## 2-oxoglutarate dehydrogenase E1 component (PF3D7_0820700) in Plasmodium falciparum

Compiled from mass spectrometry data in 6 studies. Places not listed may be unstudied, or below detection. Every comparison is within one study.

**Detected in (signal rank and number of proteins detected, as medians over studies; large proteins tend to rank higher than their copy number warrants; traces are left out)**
- stage V gametocytes — #550 of 2300 (1 study)
- gametocytes — #880 of 4300 (1 study)
- asexual blood stage (Plasmodium falciparum with Homo sapiens) — #1200 of 5900 (1 study)
- cultured cells — #1100 of 3800 (2 studies, 580 to 1600)
- cultured cells (Plasmodium falciparum with Homo sapiens) — #880 of 2500 (1 study)

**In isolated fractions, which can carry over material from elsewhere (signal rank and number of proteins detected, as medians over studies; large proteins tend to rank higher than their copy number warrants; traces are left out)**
- gametocytes, 35-45% sucrose fraction — #190 of 1700 (1 study)
- gametocytes, 45-60% sucrose fraction — #300 of 1700 (1 study)
- gametocytes, 25-35% sucrose fraction — #420 of 1600 (1 study)